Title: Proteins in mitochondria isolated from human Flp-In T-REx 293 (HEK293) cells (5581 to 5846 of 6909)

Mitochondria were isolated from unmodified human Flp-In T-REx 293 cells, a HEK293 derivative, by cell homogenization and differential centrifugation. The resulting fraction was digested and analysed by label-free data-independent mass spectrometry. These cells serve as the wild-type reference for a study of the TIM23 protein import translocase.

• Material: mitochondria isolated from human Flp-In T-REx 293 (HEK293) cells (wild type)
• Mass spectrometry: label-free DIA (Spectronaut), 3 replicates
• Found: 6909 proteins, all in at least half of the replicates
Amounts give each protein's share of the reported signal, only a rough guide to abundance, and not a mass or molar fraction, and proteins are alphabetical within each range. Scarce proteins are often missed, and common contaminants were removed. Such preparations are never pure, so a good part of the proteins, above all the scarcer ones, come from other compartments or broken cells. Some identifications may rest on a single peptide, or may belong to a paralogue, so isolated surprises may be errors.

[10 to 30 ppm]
• AAMDC – Mth938 domain-containing protein [Q9H7C9] [annotated in: cytoplasm]
• ABHD17A – Alpha/beta hydrolase domain-containing protein 17A [Q96GS6] [annotated in: cell membrane and endosome membrane]
• ACVR1B – Activin receptor type-1B [P36896] [annotated in: cell membrane]
• AGAP3 – Arf-GAP with GTPase, ANK repeat and PH domain-containing protein 3 [Q96P47] [annotated in: cytoplasm]
• AKT1 – RAC-alpha serine/threonine-protein kinase [P31749] [annotated in: cytoplasm and nucleus]
• AKT3 – RAC-gamma serine/threonine-protein kinase [Q9Y243] [annotated in: nucleus and cytoplasm]
• ANKRD13A – Ankyrin repeat domain-containing protein 13A [Q8IZ07] [annotated in: cell membrane and late endosome]
• ANKRD52 – Serine/threonine-protein phosphatase 6 regulatory ankyrin repeat subunit C [Q8NB46]
• AP4M1 – AP-4 complex subunit mu-1 [O00189] [annotated in: Golgi and early endosome]
• APBB2 – Amyloid beta precursor protein binding family B member 2 [Q92870] [annotated in: endoplasmic reticulum and Golgi]
• ARAF – Serine/threonine-protein kinase A-Raf [P10398]
• ARHGAP39 – Rho GTPase-activating protein 39 [Q9C0H5] [annotated in: nucleus]
• ARHGEF16 – Rho guanine nucleotide exchange factor 16 [Q5VV41] [annotated in: cytoplasm]
• ARMH3 – Armadillo-like helical domain-containing protein 3 [Q5T2E6] [annotated in: Golgi and cytoplasm]
• ARMT1 – Damage-control phosphatase ARMT1 [Q9H993]
• ASB6 – Ankyrin repeat and SOCS box protein 6 [Q9NWX5] [annotated in: cytoplasm]
• ASRGL1 – Isoaspartyl peptidase/L-asparaginase [Q7L266] [annotated in: cytoplasm]
• ATAD2 – ATPase family AAA domain-containing protein 2 [Q6PL18] [annotated in: nucleus]
• ATG5 – Autophagy protein 5 [Q9H1Y0] [annotated in: cytoplasm and preautophagosomal structure membrane]
• AVL9 – Late secretory pathway protein AVL9 homolog [Q8NBF6] [annotated in: recycling endosome and membrane]
• B4GALNT3 – Beta-1,4-N-acetylgalactosaminyltransferase 3 [Q6L9W6] [annotated in: Golgi]
• B4GALT4 – Beta-1,4-galactosyltransferase 4 [O60513] [annotated in: Golgi and secreted]
• B4GALT5 – Beta-1,4-galactosyltransferase 5 [O43286] [annotated in: Golgi]
• BAG5 – BAG family molecular chaperone regulator 5 [Q9UL15]
• BBS4 – BBSome complex member BBS4 [Q96RK4] [annotated in: cytoplasm and cytoskeleton]
• BCAT1 – Branched-chain-amino-acid aminotransferase, cytosolic [P54687] [annotated in: cytoplasm]
• BMP8B – Bone morphogenetic protein 8B [P34820] [annotated in: secreted]
• BOP1 – Ribosome biogenesis protein BOP1 [Q14137] [annotated in: nucleus and nucleolus]
• C6orf132 – Uncharacterized protein C6orf132 [Q5T0Z8]
• CAMK1 – Calcium/calmodulin-dependent protein kinase type 1 [Q14012] [annotated in: cytoplasm and nucleus]
• CASP3 – Caspase-3 [P42574] [annotated in: cytoplasm]
• CBX4 – E3 SUMO-protein ligase CBX4 [O00257] [annotated in: nucleus]
• CCDC28A – Coiled-coil domain-containing protein 28A [Q8IWP9]
• CDON – Cell adhesion molecule-related/down-regulated by oncogenes [Q4KMG0] [annotated in: cell membrane]
• CENPH – Centromere protein H [Q9H3R5] [annotated in: nucleus and chromosome]
• CEP68 – Centrosomal protein of 68 kDa [Q76N32] [annotated in: cytoplasm and cytoskeleton]
• CHD1L – Chromodomain-helicase-DNA-binding protein 1-like [Q86WJ1] [annotated in: nucleus and chromosome]
• CHEK1 – Serine/threonine-protein kinase Chk1 [O14757] [annotated in: nucleus and chromosome]
• CHST10 – Carbohydrate sulfotransferase 10 [O43529] [annotated in: Golgi]
• CHST12 – Carbohydrate sulfotransferase 12 [Q9NRB3] [annotated in: Golgi]
• CIP2A – Protein CIP2A [Q8TCG1] [annotated in: cytoplasm and chromosome]
• CLIP1 – CAP-Gly domain-containing linker protein 1 [P30622] [annotated in: cytoplasm and cytoskeleton]
• COG1 – Conserved oligomeric Golgi complex subunit 1 [Q8WTW3] [annotated in: Golgi]
• COQ2 – 4-hydroxybenzoate polyprenyltransferase, mitochondrial [Q96H96] [annotated in: mitochondrion]
• CORO2A – Coronin-2A [Q92828]
• CSPP1 – Centrosome and spindle pole-associated protein 1 [Q1MSJ5] [annotated in: cytoplasm and cytoskeleton]
• CTBS – Di-N-acetylchitobiase [Q01459] [annotated in: lysosome]
• DAAM2 – Disheveled-associated activator of morphogenesis 2 [Q86T65]
• DDX59 – Probable ATP-dependent RNA helicase DDX59 [Q5T1V6] [annotated in: cytoplasm and nucleus]
• DEPDC1B – DEP domain-containing protein 1B [Q8WUY9]
• DIAPH3 – Protein diaphanous homolog 3 [Q9NSV4] [annotated in: cytoplasm and nucleus]
• DIDO1 – Death-inducer obliterator 1 [Q9BTC0] [annotated in: cytoplasm and nucleus]
• DIXDC1 – Dixin [Q155Q3] [annotated in: cell junction and focal adhesion]
• DLG5 – Disks large homolog 5 [Q8TDM6] [annotated in: cell junction and cell membrane]
• DNAJB9 – DnaJ homolog subfamily B member 9 [Q9UBS3] [annotated in: endoplasmic reticulum]
• EAF1 – ELL-associated factor 1 [Q96JC9] [annotated in: nucleus and cajal body]
• EHBP1 – EH domain-binding protein 1 [Q8NDI1] [annotated in: cytoplasm and membrane]
• ELP6 – Elongator complex protein 6 [Q0PNE2] [annotated in: cytoplasm and nucleus]
• EMILIN3 – EMILIN-3 [Q9NT22] [annotated in: secreted and extracellular space]
• EOGT – EGF domain-specific O-linked N-acetylglucosamine transferase [Q5NDL2] [annotated in: endoplasmic reticulum]
• EPHX4 – Epoxide hydrolase 4 [Q8IUS5] [annotated in: membrane]
• F2R – Proteinase-activated receptor 1 [P25116] [annotated in: cell membrane]
• FADS3 – Fatty acid desaturase 3 [Q9Y5Q0] [annotated in: endoplasmic reticulum]
• FAM120C – Constitutive coactivator of PPAR-gamma-like protein 2 [Q9NX05]
• FAM83H – Protein FAM83H [Q6ZRV2] [annotated in: cytoplasm and cytoskeleton]
• FANCD2 – Fanconi anemia group D2 protein [Q9BXW9] [annotated in: nucleus]
• FBRSL1 – Fibrosin-1-like protein [Q9HCM7]
• FEM1B – Protein fem-1 homolog B [Q9UK73] [annotated in: cytoplasm and nucleus]
• FGFR1 – Fibroblast growth factor receptor 1 [P11362] [annotated in: cell membrane and nucleus]
• FHL2 – Four and a half LIM domains protein 2 [Q14192] [annotated in: cytoplasm and nucleus]
• FKBP15 – FK506-binding protein 15 [Q5T1M5] [annotated in: cytoplasm and cell projection]
• FN1 – Fibronectin [P02751] [annotated in: secreted and extracellular space]
• FNTA – Protein farnesyltransferase/geranylgeranyltransferase type-1 subunit alpha [P49354]
• FOXK2 – Forkhead box protein K2 [Q01167] [annotated in: nucleus and cytoplasm]
• FRS2 – Fibroblast growth factor receptor substrate 2 [Q8WU20] [annotated in: endomembrane system]
• FSTL4 – Follistatin-related protein 4 [Q6MZW2] [annotated in: secreted]
• FYCO1 – FYVE and coiled-coil domain-containing protein 1 [Q9BQS8] [annotated in: cytoplasmic vesicle and autophagosome]
• GAB1 – GRB2-associated-binding protein 1 [Q13480]
• GATA6 – Transcription factor GATA-6 [Q92908] [annotated in: nucleus]
• GATAD2A – Transcriptional repressor p66-alpha [Q86YP4] [annotated in: nucleus and chromosome]
• GINS1 – DNA replication complex GINS protein PSF1 [Q14691] [annotated in: nucleus and chromosome]
• GLMN – Glomulin [Q92990]
• GMPR2 – GMP reductase 2 [Q9P2T1]
• GNG11 – Guanine nucleotide-binding protein G(I)/G(S)/G(O) subunit gamma-11 [P61952] [annotated in: cell membrane]
• GNL3L – Guanine nucleotide-binding protein-like 3-like protein [Q9NVN8] [annotated in: nucleus and nucleolus]
• GNPDA1 – Glucosamine-6-phosphate deaminase 1 [P46926] [annotated in: cytoplasm]
• GPBP1L1 – Vasculin-like protein 1 [Q9HC44] [annotated in: nucleus]
• GPR108 – Protein GPR108 [Q9NPR9] [annotated in: Golgi]
• GRIP1 – Glutamate receptor-interacting protein 1 [Q9Y3R0] [annotated in: cytoplasmic vesicle and perikaryon]
• GSS – Glutathione synthetase [P48637]
• HAUS7 – HAUS augmin-like complex subunit 7 [Q99871] [annotated in: cytoplasm and cytoskeleton]
• HEATR1 – HEAT repeat-containing protein 1 [Q9H583] [annotated in: nucleus and nucleolus]
• HEXIM1 – Protein HEXIM1 [O94992] [annotated in: nucleus and cytoplasm]
• HGH1 – Protein HGH1 homolog [Q9BTY7]
• HIC2 – Hypermethylated in cancer 2 protein [Q96JB3] [annotated in: nucleus]
• HIGD1A – HIG1 domain family member 1A, mitochondrial [Q9Y241] [annotated in: mitochondrion]
• HIGD2A – HIG1 domain family member 2A, mitochondrial [Q9BW72] [annotated in: mitochondrion]
• HLA-DPA1 – HLA class II histocompatibility antigen, DP alpha 1 chain [P20036] [annotated in: cell membrane and endoplasmic reticulum]
• HMBOX1 – Homeobox-containing protein 1 [Q6NT76] [annotated in: nucleus and cytoplasm]
• HSBP1 – Heat shock factor-binding protein 1 [O75506] [annotated in: nucleus]
• IAH1 – Isoamyl acetate-hydrolyzing esterase 1 homolog [Q2TAA2]
• IFT20 – Intraflagellar transport protein 20 homolog [Q8IY31] [annotated in: Golgi and cytoplasm]
• IFT22 – Intraflagellar transport protein 22 homolog [Q9H7X7] [annotated in: cell projection and cilium]
• IFT74 – Intraflagellar transport protein 74 homolog [Q96LB3] [annotated in: cell projection and cilium]
• INPP4A – Inositol polyphosphate-4-phosphatase type I A [Q96PE3] [annotated in: early endosome membrane and recycling endosome membrane]
• INPPL1 – Phosphatidylinositol 3,4,5-trisphosphate 5-phosphatase 2 [O15357] [annotated in: cytoplasm and cytosol]
• INTS13 – Integrator complex subunit 13 [Q9NVM9] [annotated in: nucleus and cytoplasm]
• INTS3 – Integrator complex subunit 3 [Q68E01] [annotated in: nucleus and cytoplasm]
• IPO8 – Importin-8 [O15397] [annotated in: cytoplasm and nucleus]
• ISG20L2 – Interferon-stimulated 20 kDa exonuclease-like 2 [Q9H9L3] [annotated in: nucleus and nucleolus]
• KIAA1143 – Uncharacterized protein KIAA1143 [Q96AT1]
• KIFC3 – Kinesin-like protein KIFC3 [Q9BVG8] [annotated in: cell junction and adherens junction]
• KIT – Mast/stem cell growth factor receptor Kit [P10721] [annotated in: cell membrane and cytoplasm]
• KLHDC4 – Kelch domain-containing protein 4 [Q8TBB5]
• KLHL13 – Kelch-like protein 13 [Q9P2N7]
• KLHL7 – Kelch-like protein 7 [Q8IXQ5] [annotated in: nucleus and cytoplasm]
• LATS1 – Serine/threonine-protein kinase LATS1 [O95835] [annotated in: cytoplasm and cytoskeleton]
• LLPH – Protein LLP homolog [Q9BRT6] [annotated in: nucleus and nucleolus]
• LOX – Protein-lysine 6-oxidase [P28300] [annotated in: secreted and extracellular space]
• LPL – Lipoprotein lipase [P06858] [annotated in: cell membrane and secreted]
• MAD1L1 – Mitotic spindle assembly checkpoint protein MAD1 [Q9Y6D9] [annotated in: nucleus and chromosome]
• MAGI1 – Membrane-associated guanylate kinase, WW and PDZ domain-containing protein 1 [Q96QZ7] [annotated in: cell junction and tight junction]
• MALT1 – Mucosa-associated lymphoid tissue lymphoma translocation protein 1 [Q9UDY8] [annotated in: cytoplasm and perinuclear region]
• MAP2K6 – Dual specificity mitogen-activated protein kinase kinase 6 [P52564] [annotated in: nucleus and cytoplasm]
• MAP3K21 – Mitogen-activated protein kinase kinase kinase 21 [Q5TCX8]
• MAPK14 – Mitogen-activated protein kinase 14 [Q16539] [annotated in: cytoplasm and nucleus]
• MCOLN1 – Mucolipin-1 [Q9GZU1] [annotated in: late endosome membrane and lysosome]
• MECP2 – Methyl-CpG-binding protein 2 [P51608] [annotated in: nucleus]
• MEIS1 – Homeobox protein Meis1 [O00470] [annotated in: nucleus]
• MIOS – GATOR2 complex protein MIOS [Q9NXC5] [annotated in: lysosome]
• MORC3 – MORC family CW-type zinc finger protein 3 [Q14149] [annotated in: nucleus and nucleoplasm]
• MPHOSPH9 – M-phase phosphoprotein 9 [Q99550] [annotated in: cytoplasm and cytoskeleton]
• MSH3 – DNA mismatch repair protein Msh3 [P20585]
• MSRA – Mitochondrial peptide methionine sulfoxide reductase [Q9UJ68] [annotated in: mitochondrion and cytoplasm]
• MTM1 – Myotubularin [Q13496] [annotated in: cytoplasm and cell membrane]
• MYO5B – Unconventional myosin-Vb [Q9ULV0] [annotated in: cytoplasm]
• NF1 – Neurofibromin [P21359] [annotated in: nucleus and nucleolus]
• NFKB2 – Nuclear factor NF-kappa-B p100 subunit [Q00653] [annotated in: nucleus and cytoplasm]
• NGDN – Neuroguidin [Q8NEJ9] [annotated in: nucleus and nucleolus]
• NICOL1 – NELL2-interacting cell ontogeny regulator 1 [Q5BLP8] [annotated in: secreted and cytoplasm]
• NIPBL – Nipped-B-like protein [Q6KC79] [annotated in: nucleus and chromosome]
• NOL10 – Nucleolar protein 10 [Q9BSC4] [annotated in: nucleus and nucleolus]
• NOP53 – Ribosome biogenesis protein NOP53 [Q9NZM5] [annotated in: nucleus and nucleolus]
• NR2F6 – Nuclear receptor subfamily 2 group F member 6 [P10588] [annotated in: nucleus]
• NSRP1 – Nuclear speckle splicing regulatory protein 1 [Q9H0G5] [annotated in: nucleus]
• NSUN5 – 28S rRNA (cytosine-C(5))-methyltransferase [Q96P11] [annotated in: nucleus and nucleolus]
• NUDT16L1 – Tudor-interacting repair regulator protein [Q9BRJ7] [annotated in: nucleus]
• ORC2 – Origin recognition complex subunit 2 [Q13416] [annotated in: nucleus]
• OSBPL1A – Oxysterol-binding protein-related protein 1 [Q9BXW6] [annotated in: late endosome]
• OTUD6B – Deubiquitinase OTUD6B [Q8N6M0]
• PAAT – ATPase PAAT [Q9H8K7] [annotated in: cytoplasm and mitochondrion]
• PAFAH2 – Platelet-activating factor acetylhydrolase 2, cytoplasmic [Q99487] [annotated in: cytoplasm and membrane]
• PBRM1 – Protein polybromo-1 [Q86U86] [annotated in: nucleus]
• PCDHGB5 – Protocadherin gamma-B5 [Q9Y5G0] [annotated in: cell membrane]
• PDE10A – cAMP and cAMP-inhibited cGMP 3',5'-cyclic phosphodiesterase 10A [Q9Y233] [annotated in: cytoplasm and cytosol]
• PEX19 – Peroxisomal biogenesis factor 19 [P40855] [annotated in: cytoplasm and peroxisome]
• PHF10 – PHD finger protein 10 [Q8WUB8] [annotated in: nucleus]
• PHKA1 – Phosphorylase b kinase regulatory subunit alpha, skeletal muscle isoform [P46020] [annotated in: cell membrane]
• PHKA2 – Phosphorylase b kinase regulatory subunit alpha, liver isoform [P46019] [annotated in: cell membrane]
• PLEKHO1 – Pleckstrin homology domain-containing family O member 1 [Q53GL0] [annotated in: cell membrane and nucleus]
• PMM2 – Phosphomannomutase 2 [O15305] [annotated in: cytoplasm]
• PPM1G – Protein phosphatase 1G [O15355] [annotated in: cytoplasm and membrane]
• PPP6C – Serine/threonine-protein phosphatase 6 catalytic subunit [O00743] [annotated in: mitochondrion and cytoplasm]
• PRKCE – Protein kinase C epsilon type [Q02156] [annotated in: cytoplasm and cytoskeleton]
• PRPSAP1 – Phosphoribosyl pyrophosphate synthase-associated protein 1 [Q14558]
• PRRC2B – Protein PRRC2B [Q5JSZ5]
• PRXL2C – Peroxiredoxin-like 2C [Q7RTV5]
• PTPRJ – Receptor-type tyrosine-protein phosphatase eta [Q12913] [annotated in: cell membrane and cell projection]
• QNG1 – Queuosine 5'-phosphate N-glycosylase/hydrolase [Q5T6V5]
• R3HCC1 – R3H and coiled-coil domain-containing protein 1 [Q9Y3T6]
• RAB3A – Ras-related protein Rab-3A [P20336] [annotated in: cytoplasm and cytosol]
• RABEPK – Rab9 effector protein with kelch motifs [Q7Z6M1] [annotated in: cytoplasm and endosome membrane]
• RABGGTB – Geranylgeranyl transferase type-2 subunit beta [P53611]
• RAI1 – Retinoic acid-induced protein 1 [Q7Z5J4] [annotated in: cytoplasm and nucleus]
• RAP1GDS1 – Rap1 GTPase-GDP dissociation stimulator 1 [P52306] [annotated in: cytoplasm and cytosol]
• RASAL2 – Ras GTPase-activating protein nGAP [Q9UJF2]
• RASSF8 – Ras association domain-containing protein 8 [Q8NHQ8]
• RB1CC1 – RB1-inducible coiled-coil protein 1 [Q8TDY2] [annotated in: nucleus and cytoplasm]
• RBM27 – RNA-binding protein 27 [Q9P2N5] [annotated in: cytoplasm and nucleus]
• RIC1 – Guanine nucleotide exchange factor subunit RIC1 [Q4ADV7] [annotated in: cytoplasm and cytosol]
• RIF1 – Telomere-associated protein RIF1 [Q5UIP0] [annotated in: nucleus and chromosome]
• RMDN2 – Regulator of microtubule dynamics protein 2 [Q96LZ7] [annotated in: membrane and cytoplasm]
• RND3 – Rho-related GTP-binding protein RhoE [P61587] [annotated in: Golgi]
• RNF40 – E3 ubiquitin-protein ligase BRE1B [O75150] [annotated in: nucleus]
• RRP8 – Ribosomal RNA-processing protein 8 [O43159] [annotated in: nucleus and nucleolus]
• RSRC1 – Serine/Arginine-related protein 53 [Q96IZ7] [annotated in: nucleus and cytoplasm]
• SACS – Sacsin [Q9NZJ4] [annotated in: cytoplasm]
• SDAD1 – Protein SDA1 homolog [Q9NVU7] [annotated in: nucleus and nucleolus]
• SEMA6D – Semaphorin-6D [Q8NFY4] [annotated in: cell membrane and cytoplasm]
• SH3GL2 – Endophilin-A1 [Q99962] [annotated in: cytoplasm and membrane]
• SHPK – Sedoheptulokinase [Q9UHJ6] [annotated in: cytoplasm]
• SIPA1L2 – Signal-induced proliferation-associated 1-like protein 2 [Q9P2F8]
• SKA1 – SKA complex subunit 1 [Q96BD8] [annotated in: cytoplasm and cytoskeleton]
• SKI – Ski oncogene [P12755] [annotated in: nucleus]
• SLC25A16 – Solute carrier family 25 member 16 [P16260] [annotated in: mitochondrion]
• SLC41A2 – Solute carrier family 41 member 2 [Q96JW4] [annotated in: cell membrane]
• SLC4A4 – Electrogenic sodium bicarbonate cotransporter 1 [Q9Y6R1] [annotated in: basolateral cell membrane and cell membrane]
• SLC9A8 – Sodium/hydrogen exchanger 8 [Q9Y2E8] [annotated in: Golgi and endosome]
• SLFN14 – Protein SLFN14 [P0C7P3] [annotated in: nucleus]
• SMARCA2 – SWI/SNF-related matrix-associated actin-dependent regulator of chromatin subfamily A member 2 [P51531] [annotated in: nucleus]
• SMARCD1 – SWI/SNF-related matrix-associated actin-dependent regulator of chromatin subfamily D member 1 [Q96GM5] [annotated in: nucleus]
• SMCR8 – Guanine nucleotide exchange protein SMCR8 [Q8TEV9] [annotated in: cytoplasm and nucleus]
• SMOC1 – SPARC-related modular calcium-binding protein 1 [Q9H4F8] [annotated in: secreted and extracellular space]
• SMPD1 – Sphingomyelin phosphodiesterase [P17405] [annotated in: lysosome and lipid droplet]
• SNAP91 – Clathrin coat assembly protein AP180 [O60641] [annotated in: cell membrane and membrane]
• SNIP1 – Smad nuclear-interacting protein 1 [Q8TAD8] [annotated in: nucleus]
• SOS1 – Son of sevenless homolog 1 [Q07889]
• SPAG5 – Sperm-associated antigen 5 [Q96R06] [annotated in: cytoplasm and cytoskeleton]
• SPAST – Spastin [Q9UBP0] [annotated in: membrane and endoplasmic reticulum]
• SPATA33 – Spermatogenesis-associated protein 33 [Q96N06] [annotated in: cytoplasm and cytosol]
• SSNA1 – Microtubule nucleation factor SSNA1 [O43805] [annotated in: nucleus and cytoplasm]
• ST6GALNAC3 – Alpha-N-acetylgalactosaminide alpha-2,6-sialyltransferase 3 [Q8NDV1] [annotated in: Golgi]
• STAMBPL1 – AMSH-like protease [Q96FJ0]
• STAT5B – Signal transducer and activator of transcription 5B [P51692] [annotated in: cytoplasm and nucleus]
• STRADB – STE20-related kinase adapter protein beta [Q9C0K7] [annotated in: nucleus and cytoplasm]
• SYNE1 – Nesprin-1 [Q8NF91] [annotated in: nucleus and cytoplasm]
• TARBP1 – tRNA (guanosine(18)-2'-O)-methyltransferase TARBP1 [Q13395]
• TBC1D13 – TBC1 domain family member 13 [Q9NVG8] [annotated in: membrane and cytoplasm]
• TBC1D9B – TBC1 domain family member 9B [Q66K14] [annotated in: membrane]
• TCEAL4 – Transcription elongation factor A protein-like 4 [Q96EI5] [annotated in: nucleus]
• TELO2 – Telomere length regulation protein TEL2 homolog [Q9Y4R8] [annotated in: cytoplasm and membrane]
• TERF2IP – Telomeric repeat-binding factor 2-interacting protein 1 [Q9NYB0] [annotated in: nucleus and cytoplasm]
• TGFB1 – Transforming growth factor beta-1 proprotein [P01137] [annotated in: secreted and extracellular space]
• TIGAR – Fructose-2,6-bisphosphatase TIGAR [Q9NQ88] [annotated in: cytoplasm and nucleus]
• TLE1 – Transducin-like enhancer protein 1 [Q04724] [annotated in: nucleus]
• TMEM143 – Transmembrane protein 143 [Q96AN5] [annotated in: membrane]
• TNFRSF1A – Tumor necrosis factor receptor superfamily member 1A [P19438] [annotated in: cell membrane and Golgi]
• TNFRSF21 – Tumor necrosis factor receptor superfamily member 21 [O75509] [annotated in: cell membrane]
• TNIP1 – TNFAIP3-interacting protein 1 [Q15025] [annotated in: cytoplasm and nucleus]
• TNKS – Poly [ADP-ribose] polymerase tankyrase-1 [O95271] [annotated in: cytoplasm and Golgi]
• TOP3B – DNA topoisomerase 3-beta-1 [O95985]
• TOX4 – TOX high mobility group box family member 4 [O94842] [annotated in: nucleus and chromosome]
• TPGS1 – Tubulin polyglutamylase complex subunit 1 [Q6ZTW0] [annotated in: cytoplasm and cytoskeleton]
• TRAF7 – E3 ubiquitin-protein ligase TRAF7 [Q6Q0C0] [annotated in: cytoplasmic vesicle and cytoplasm]
• TRAPPC11 – Trafficking protein particle complex subunit 11 [Q7Z392] [annotated in: Golgi]
• TRIM26 – Tripartite motif-containing protein 26 [Q12899] [annotated in: cytoplasm and nucleus]
• TRIM33 – E3 ubiquitin-protein ligase TRIM33 [Q9UPN9] [annotated in: nucleus]
• TRIP4 – Activating signal cointegrator 1 [Q15650] [annotated in: nucleus and cytoplasm]
• TRMT1L – tRNA (guanine(27)-N(2))-dimethyltransferase [Q7Z2T5] [annotated in: nucleus and nucleolus]
• TTC4 – Tetratricopeptide repeat protein 4 [O95801] [annotated in: nucleus and nucleoplasm]
• UBE2R2 – Ubiquitin-conjugating enzyme E2 R2 [Q712K3]
• UBE2Z – Ubiquitin-conjugating enzyme E2 Z [Q9H832] [annotated in: cytoplasm and nucleus]
• UBE4A – Ubiquitin conjugation factor E4 A [Q14139] [annotated in: cytoplasm]
• UCK2 – Uridine-cytidine kinase 2 [Q9BZX2]
• ULK3 – Serine/threonine-protein kinase ULK3 [Q6PHR2] [annotated in: cytoplasm]
• USP12 – Ubiquitin carboxyl-terminal hydrolase 12 [O75317] [annotated in: nucleus and cytoplasm]
• USP24 – Ubiquitin carboxyl-terminal hydrolase 24 [Q9UPU5]
• USP54 – Ubiquitin carboxyl-terminal hydrolase 54 [Q70EL1]
• USP8 – Ubiquitin carboxyl-terminal hydrolase 8 [P40818] [annotated in: cytoplasm and nucleus]
• UTP18 – U3 small nucleolar RNA-associated protein 18 homolog [Q9Y5J1] [annotated in: nucleus and nucleolus]
• UTP3 – Something about silencing protein 10 [Q9NQZ2] [annotated in: nucleus and nucleolus]
• UTP6 – U3 small nucleolar RNA-associated protein 6 homolog [Q9NYH9] [annotated in: nucleus and nucleolus]
• UVRAG – UV radiation resistance-associated gene protein [Q9P2Y5] [annotated in: late endosome and lysosome]
• VAV2 – Guanine nucleotide exchange factor VAV2 [P52735]
• VCAN – Versican core protein [P13611] [annotated in: secreted and extracellular space]
• WAC – WW domain-containing adapter protein with coiled-coil [Q9BTA9] [annotated in: nucleus]
• WDR33 – pre-mRNA 3' end processing protein WDR33 [Q9C0J8] [annotated in: nucleus]
• YLPM1 – YLP motif-containing protein 1 [P49750] [annotated in: nucleus]
• YTHDF1 – YTH domain-containing family protein 1 [Q9BYJ9] [annotated in: cytoplasm and p-body]
• ZC3H7A – Zinc finger CCCH domain-containing protein 7A [Q8IWR0] [annotated in: nucleus]
• ZDHHC12 – Palmitoyltransferase ZDHHC12 [Q96GR4] [annotated in: Golgi and endoplasmic reticulum]
• ZFAND5 – AN1-type zinc finger protein 5 [O76080] [annotated in: cytoplasm]
• ZFC3H1 – Zinc finger C3H1 domain-containing protein [O60293] [annotated in: nucleus]
• ZMYM4 – Zinc finger MYM-type protein 4 [Q5VZL5]
• ZMYND8 – MYND-type zinc finger-containing chromatin reader ZMYND8 [Q9ULU4] [annotated in: nucleus and chromosome]
• ZPR1 – Zinc finger protein ZPR1 [O75312] [annotated in: nucleus and nucleolus]